## fimL, Scaffold protein FimL, Pseudomonas aeruginosa

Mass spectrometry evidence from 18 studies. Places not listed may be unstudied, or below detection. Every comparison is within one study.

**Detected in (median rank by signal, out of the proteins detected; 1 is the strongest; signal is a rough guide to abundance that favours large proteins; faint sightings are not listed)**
- cultured cells (Pseudomonas aeruginosa with Pseudomonas phage WCHPA-P1); rank 520 of 3400 (1 study)
- cultured cells; rank 980 of 2800 (14 studies, middle half 750 to 1300)
- intracellular in epithelial cells (Pseudomonas aeruginosa with Homo sapiens); rank 1300 of 4200 (1 study)
- cultured cells (Pseudomonas aeruginosa with Pseudomonas phage phiKZ); rank 1300 of 3000 (2 studies, 760 to 1900)

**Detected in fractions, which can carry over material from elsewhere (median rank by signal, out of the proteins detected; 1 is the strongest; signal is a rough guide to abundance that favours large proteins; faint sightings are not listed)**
- cultured cells, membranes; rank 1000 of 3600 (1 study)

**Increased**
- nutrient-replete growth vs 48 h nitrogen starvation, in Pseudomonas aeruginosa UCBPP-PA14 cells in MOPS minimal medium: 5-fold (n=4)

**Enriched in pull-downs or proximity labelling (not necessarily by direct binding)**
- heme probe IW39 vs DMSO, cells grown in minimal medium, in probe-labelled, biotin-enriched proteins from Pseudomonas aeruginosa PAO1 cells: 9-fold (n=4)